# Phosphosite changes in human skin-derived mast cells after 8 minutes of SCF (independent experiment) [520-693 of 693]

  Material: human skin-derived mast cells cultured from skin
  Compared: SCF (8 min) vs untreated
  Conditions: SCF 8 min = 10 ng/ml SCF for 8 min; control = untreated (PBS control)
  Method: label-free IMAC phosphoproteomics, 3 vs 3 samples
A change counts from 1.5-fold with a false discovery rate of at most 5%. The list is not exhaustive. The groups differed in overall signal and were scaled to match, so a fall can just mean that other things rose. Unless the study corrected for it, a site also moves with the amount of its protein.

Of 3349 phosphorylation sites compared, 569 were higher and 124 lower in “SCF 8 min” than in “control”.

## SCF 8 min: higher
gene	residue	accession	name	fold change	consistent replicates
MICAL1	S617	Q8TDZ2	[F-actin]-monooxygenase MICAL1	3.3-fold	3/3
NF1	S2543	P21359	Neurofibromin	3.3-fold	3/3
FOXK1	S445	P85037	Forkhead box protein K1	3.3-fold	3/3
CIC	S2282	Q96RK0	Protein capicua homolog	3.3-fold	3/3
CTAGE1	S1182	G3V599	cTAGE family member 2	3.3-fold	3/3
PRRC2A	S1219	P48634	Protein PRRC2A	3.2-fold	3/3
RNF113A	S6	O15541	E3 ubiquitin-protein ligase RNF113A	3.1-fold	3/3
MATR3	S188	P43243	Matrin-3	3.1-fold	3/3
SPAG9	T217	O60271	C-Jun-amino-terminal kinase-interacting protein 4	3.1-fold	3/3
STK10	S454	O94804	Serine/threonine-protein kinase 10	3.1-fold	3/3
NIBAN2	S692	Q96TA1	Protein Niban 2	3.1-fold	3/3
TPX2	S738	Q9ULW0	Targeting protein for Xklp2	3.1-fold	3/3
STMN1	S63	P16949	Stathmin	3.1-fold	3/3
MINK1	S701	Q8N4C8	Misshapen-like kinase 1	3-fold	3/3
INTS10	S231	Q9NVR2	Integrator complex subunit 10	3-fold	3/3
TIAM1	S164	Q13009	Rho guanine nucleotide exchange factor TIAM1	3-fold	3/3
CUL4A	S10	Q13619	Cullin-4A	3-fold	3/3
USP24	S2561	Q9UPU5	Ubiquitin carboxyl-terminal hydrolase 24	3-fold	3/3
PFKFB2	S483	O60825	6-phosphofructo-2-kinase/fructose-2,6-bisphosphatase 2	3-fold	3/3
EIF4G1	S1231	Q04637	Eukaryotic translation initiation factor 4 gamma 1	3-fold	3/3
RIF1	S2196	Q5UIP0	Telomere-associated protein RIF1	3-fold	3/3
GBE1	T6	Q04446	1,4-alpha-glucan-branching enzyme	3-fold	3/3
THRAP3	S253	Q9Y2W1	Thyroid hormone receptor-associated protein 3	3-fold	3/3
PHIP	S1315	Q8WWQ0	PH-interacting protein	2.9-fold	3/3
DMD	S3623	P11532	Dystrophin	2.9-fold	3/3
SLC2A6	S23	Q9UGQ3	Solute carrier family 2, facilitated glucose transporter member 6	2.9-fold	3/3
PRKRA	S18	O75569	Interferon-inducible double-stranded RNA-dependent protein kinase activator A	2.8-fold	3/3
SRSF11	S207	Q05519	Serine/arginine-rich splicing factor 11	2.8-fold	3/3
NDRG1	S330	Q92597	Protein NDRG1	2.8-fold	3/3
BIN2	S259	Q9UBW5	Bridging integrator 2	2.8-fold	3/3
TBC1D10A	S409	Q9BXI6	TBC1 domain family member 10A	2.8-fold	3/3
CCDC88B	S436	A6NC98	Coiled-coil domain-containing protein 88B	2.8-fold	3/3
DYNC1H1	S4368	Q14204	Cytoplasmic dynein 1 heavy chain 1	2.8-fold	3/3
PTPN7	S143	P35236	Tyrosine-protein phosphatase non-receptor type 7	2.8-fold	3/3
IL16	S863	Q14005	Pro-interleukin-16	2.7-fold	3/3
DNM1L	S616	O00429	Dynamin-1-like protein	2.7-fold	3/3
AHNAK2	S842	Q8IVF2	Protein AHNAK2	2.7-fold	3/3
DNM1L	S529	O00429	Dynamin-1-like protein	2.7-fold	3/3
NDRG2	S332	Q9UN36	Protein NDRG2	2.7-fold	3/3
RPTOR	S863	Q8N122	Regulatory-associated protein of mTOR	2.7-fold	3/3
GIGYF2	S26	Q6Y7W6	PERQ amino acid-rich with GYF domain-containing protein 2	2.6-fold	3/3
MYO9B	S1405	Q13459	Unconventional myosin-IXb	2.6-fold	2/2
DAP	S3	P51397	Death-associated protein 1	2.6-fold	3/3
RBBP6	S1328	Q7Z6E9	E3 ubiquitin-protein ligase RBBP6	2.6-fold	3/3
MDC1	S1775	Q14676	Mediator of DNA damage checkpoint protein 1	2.6-fold	3/3
USP15	S229	Q9Y4E8	Ubiquitin carboxyl-terminal hydrolase 15	2.6-fold	3/3
ALG3	S13	Q92685	Dol-P-Man:Man(5)GlcNAc(2)-PP-Dol alpha-1,3-mannosyltransferase	2.6-fold	3/3
DMXL1	S1896	Q9Y485	DmX-like protein 1	2.6-fold	3/3
RETREG3	S320	Q86VR2	Reticulophagy regulator 3	2.6-fold	2/2
NUMA1	T2000	Q14980	Nuclear mitotic apparatus protein 1	2.6-fold	3/3
THRAP3	S377	Q9Y2W1	Thyroid hormone receptor-associated protein 3	2.6-fold	3/3
CDC42EP4	S105	Q9H3Q1	Cdc42 effector protein 4	2.6-fold	3/3
PAXX	S148	Q9BUH6	Protein PAXX	2.6-fold	3/3
LBH	S34	Q53QV2	Protein LBH	2.5-fold	3/3
LAX1	S115	Q8IWV1	Lymphocyte transmembrane adapter 1	2.5-fold	3/3
DOCK10	S1295	Q96BY6	Dedicator of cytokinesis protein 10	2.5-fold	3/3
UBA1	S46	P22314	Ubiquitin-like modifier-activating enzyme 1	2.4-fold	3/3
IL16	S795	Q14005	Pro-interleukin-16	2.4-fold	3/3
ARHGAP30	S1086	Q7Z6I6	Rho GTPase-activating protein 30	2.4-fold	3/3
ARHGAP25	S362	P42331	Rho GTPase-activating protein 25	2.4-fold	3/3
SCRIB	S1367	A0A0G2JMS7	Protein scribble homolog	2.4-fold	3/3
TERF2	S365	Q15554	Telomeric repeat-binding factor 2	2.4-fold	3/3
ANAPC1	S688	Q9H1A4	Anaphase-promoting complex subunit 1	2.4-fold	3/3
AKAP13	S2563	Q12802	A-kinase anchor protein 13	2.4-fold	3/3
NCL	S580	P19338	Nucleolin	2.4-fold	3/3
KIT	S688	P10721	Mast/stem cell growth factor receptor Kit	2.4-fold	2/2
NONO	T450	Q15233	Non-POU domain-containing octamer-binding protein	2.4-fold	3/3
GRAP2	T262	O75791	GRB2-related adapter protein 2	2.3-fold	3/3
PIKFYVE	S307	Q9Y2I7	1-phosphatidylinositol 3-phosphate 5-kinase	2.3-fold	3/3
PEA15	S116	Q15121	Astrocytic phosphoprotein PEA-15	2.3-fold	3/3
STXBP5	S785	Q5T5C0	Syntaxin-binding protein 5	2.3-fold	3/3
RRAGC	S15	Q9HB90	Ras-related GTP-binding protein C	2.3-fold	3/3
GIT2	S614	Q14161	ARF GTPase-activating protein GIT2	2.3-fold	3/3
PI4K2A	S462	Q9BTU6	Phosphatidylinositol 4-kinase type 2-alpha	2.2-fold	3/3
FLNA	S2152	P21333	Filamin-A	2.2-fold	3/3
AHNAK	S559	Q09666	Neuroblast differentiation-associated protein AHNAK	2.2-fold	3/3
DOCK2	S1685	Q92608	Dedicator of cytokinesis protein 2	2.2-fold	3/3
FOXK2	S428	Q01167	Forkhead box protein K2	2.2-fold	3/3
TPD52L2	S166	O43399	Tumor protein D54	2.2-fold	3/3
PPP1R12A	S910	O14974	Protein phosphatase 1 regulatory subunit 12A	2.2-fold	3/3
RASAL3	S841	Q86YV0	RAS protein activator like-3	2.1-fold	3/3
ADRB2	S246	P07550	Beta-2 adrenergic receptor	2.1-fold	3/3
ZC3HC1	S395	Q86WB0	Nuclear-interacting partner of ALK	2.1-fold	3/3
ILKAP	S13	Q9H0C8	Integrin-linked kinase-associated serine/threonine phosphatase 2C	2.1-fold	3/3
DENND4A	S1151	Q7Z401	C-myc promoter-binding protein	2-fold	3/3
VIM	S47	P08670	Vimentin	1.8-fold	3/3
SAMD1	S161	Q6SPF0	Sterile alpha motif domain-containing protein 1	1.8-fold	3/3

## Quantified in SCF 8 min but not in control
symbol	site	protein id	protein	replicates detected
STK3	S385	Q13188	Serine/threonine-protein kinase 3	3/3
PLEKHF2	S16	Q9H8W4	Pleckstrin homology domain-containing family F member 2	3/3
CHD7	S2356	Q9P2D1	Chromodomain-helicase-DNA-binding protein 7	3/3
UBA1	S13	P22314	Ubiquitin-like modifier-activating enzyme 1	3/3
COG3	S533	Q96JB2	Conserved oligomeric Golgi complex subunit 3	3/3
RAB44	S487	Q7Z6P3	Ras-related protein Rab-44	3/3
TPR	S2155	P12270	Nucleoprotein TPR	3/3
PHF14	S208	O94880	PHD finger protein 14	3/3
C10orf54	S64	R4GNB4	Platelet receptor Gi24	3/3
IQGAP2	T716	Q13576	Ras GTPase-activating-like protein IQGAP2	3/3
ZFP36L2	S125	P47974	mRNA decay activator protein ZFP36L2	3/3
HYCC2	S508	Q8IXS8	Hyccin 2	3/3
NUP153	T388	P49790	Nuclear pore complex protein Nup153	3/3
TOP2B	S1452	Q02880	DNA topoisomerase 2-beta	3/3
DOCK5	S1756	Q9H7D0	Dedicator of cytokinesis protein 5	3/3
MDP1	S168	Q86V88	Magnesium-dependent phosphatase 1	3/3
PIK3C2B	Y228	O00750	Phosphatidylinositol 4-phosphate 3-kinase C2 domain-containing subunit beta	3/3
SQSTM1	S229	Q13501	Sequestosome-1	3/3
PSMA5	S56	P28066	Proteasome subunit alpha type-5	3/3
RETREG3	T10	Q86VR2	Reticulophagy regulator 3	3/3
BAD	S99	Q92934	Bcl2-associated agonist of cell death	3/3
COBLL1	S1070	Q53SF7	Cordon-bleu protein-like 1	3/3
HBS1L	S49	Q9Y450	HBS1-like protein	3/3
SRSF2	S2	Q01130	Serine/arginine-rich splicing factor 2	3/3
NAV1	S1000	Q8NEY1	Neuron navigator 1	3/3
UBR4	S362	Q5T4S7	E3 ubiquitin-protein ligase UBR4	3/3
DDI2	S194	Q5TDH0	Protein DDI1 homolog 2	3/3
PLEK	S117	P08567	Pleckstrin	3/3
AHNAK	S379	Q09666	Neuroblast differentiation-associated protein AHNAK	3/3
DNMT3A	S77	Q9Y6K1	DNA (cytosine-5)-methyltransferase 3A	3/3
OXR1	S202	Q8N573	Oxidation resistance protein 1	3/3
TBC1D22B	S116	Q9NU19	TBC1 domain family member 22B	3/3
RRN3	S44	Q9NYV6	RNA polymerase I-specific transcription initiation factor RRN3	3/3
THRAP3	S444	Q9Y2W1	Thyroid hormone receptor-associated protein 3	3/3
DENND4C	S737	Q5VZ89	DENN domain-containing protein 4C	3/3
TBC1D5	S791	Q92609	TBC1 domain family member 5	3/3
ZNF395	S449	Q9H8N7	Zinc finger protein 395	3/3
NUP153	S522	P49790	Nuclear pore complex protein Nup153	3/3
EPS15	S324	P42566	Epidermal growth factor receptor substrate 15	3/3
IWS1	S720	Q96ST2	Protein IWS1 homolog	3/3
ULK3	S219	Q6PHR2	Serine/threonine-protein kinase ULK3	3/3
GAB1	S551	Q13480	GRB2-associated-binding protein 1	3/3
PIK3CG	S31	P48736	Phosphatidylinositol 4,5-bisphosphate 3-kinase catalytic subunit gamma isoform	3/3
LARP1	S766	Q6PKG0	La-related protein 1	3/3
NOB1	S352	Q9ULX3	RNA-binding protein NOB1	3/3
ACTB/ACTG1/ACTC1/…	S323	P60709	Actin, cytoplasmic 1	3/3
SLC24A3	S308	Q9HC58	Sodium/potassium/calcium exchanger 3	3/3
AGAP1	S605	Q9UPQ3	Arf-GAP with GTPase, ANK repeat and PH domain-containing protein 1	3/3
NUP107	S10	P57740	Nuclear pore complex protein Nup107	3/3
DMXL2	S2399	Q8TDJ6	DmX-like protein 2	3/3
TP53BP1	S1430	Q12888	TP53-binding protein 1	3/3
ARAP1	S1419	Q96P48	Arf-GAP with Rho-GAP domain, ANK repeat and PH domain-containing protein 1	3/3
SIGLEC8	S421	Q9NYZ4	Sialic acid-binding Ig-like lectin 8	3/3
PRR12	S386	Q9ULL5	Proline-rich protein 12	3/3
AHNAK	S5641	Q09666	Neuroblast differentiation-associated protein AHNAK	3/3
RIF1	S1579	Q5UIP0	Telomere-associated protein RIF1	3/3
KIFC1	S6	Q9BW19	Kinesin-like protein KIFC1	3/3
SMARCB1	S129	Q12824	SWI/SNF-related matrix-associated actin-dependent regulator of chromatin subfamily B member 1	3/3
GSK3B	S9	P49841	Glycogen synthase kinase-3 beta	3/3
ARFIP1	T361	P53367	Arfaptin-1	3/3
SPAG9	T595	O60271	C-Jun-amino-terminal kinase-interacting protein 4	3/3
AMOTL1	S322	Q8IY63	Angiomotin-like protein 1	3/3
SETD1B	T1515	A0A0A0MQV9	Histone-lysine N-methyltransferase	3/3
TCF20	S1322	Q9UGU0	Transcription factor 20	3/3
BCLAF1	S183	Q9NYF8	Bcl-2-associated transcription factor 1	3/3
ERBIN	S1158	Q96RT1	Erbin	3/3
PDAP1	S176	Q13442	28 kDa heat- and acid-stable phosphoprotein	3/3
KDM5C	S317	P41229	Lysine-specific demethylase 5C	3/3
HNRNPD	S87	Q14103	Heterogeneous nuclear ribonucleoprotein D0	3/3
PUF60	T314	Q9UHX1	Poly(U)-binding-splicing factor PUF60	3/3
RYBP	S59	Q8N488	RING1 and YY1-binding protein	3/3
ELF1	S432	P32519	ETS-related transcription factor Elf-1	3/3
RIC1	S1017	Q4ADV7	RAB6A-GEF complex partner protein 1	3/3
EIF4B	S422	P23588	Eukaryotic translation initiation factor 4B	3/3
ATP11B	S1154	Q9Y2G3	Phospholipid-transporting ATPase IF	3/3
CRTC3	S391	Q6UUV7	CREB-regulated transcription coactivator 3	3/3
TSEN54	S76	Q7Z6J9	tRNA-splicing endonuclease subunit Sen54	3/3
NIBAN2	S638	Q96TA1	Protein Niban 2	3/3
PCF11	S705	O94913	Pre-mRNA cleavage complex 2 protein Pcf11	3/3
TRAPPC12	S182	Q8WVT3	Trafficking protein particle complex subunit 12	3/3
RALGAPA2	S820	Q2PPJ7	Ral GTPase-activating protein subunit alpha-2	3/3
RBM17	S169	Q96I25	Splicing factor 45	3/3
AKAP13	S2699	Q12802	A-kinase anchor protein 13	3/3
CHD6	S1839	Q8TD26	Chromodomain-helicase-DNA-binding protein 6	3/3
FMNL2	S1016	Q96PY5	Formin-like protein 2	3/3
RACGAP1	S203	Q9H0H5	Rac GTPase-activating protein 1	3/3
ARHGAP45	S578	Q92619	Rho GTPase-activating protein 45	3/3